== Phaeodactylum tricornutum Large ribosomal subunit protein bL12c (rpl12) ==

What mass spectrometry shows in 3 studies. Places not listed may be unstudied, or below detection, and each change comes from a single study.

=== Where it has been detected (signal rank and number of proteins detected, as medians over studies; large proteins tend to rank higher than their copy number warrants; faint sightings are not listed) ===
cultured cells [rank 44 of 2400 (3 studies, 40 to 150)]
cultured cells (Phaeodactylum tricornutum with Marinobacter sp.) [rank 160 of 4300 (1 study)]
cultured cells (Phaeodactylum tricornutum with Rhodophyticola sp.) [rank 220 of 4600 (1 study)]